## noeJ (Mannose-1-phosphate guanylyltransferase/mannose-6-phosphate isomerase) in Rhizobium favelukesii

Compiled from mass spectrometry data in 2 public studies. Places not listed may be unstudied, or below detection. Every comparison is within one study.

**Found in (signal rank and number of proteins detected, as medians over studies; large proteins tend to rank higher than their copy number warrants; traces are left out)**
cultured cells	rank 340 of 3300 (1 study)

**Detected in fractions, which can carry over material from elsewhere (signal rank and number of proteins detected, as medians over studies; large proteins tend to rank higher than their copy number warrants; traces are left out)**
cultured cells, membranes	rank 94 of 2800 (1 study)
cultured cells, cytosol	rank 140 of 1800 (1 study)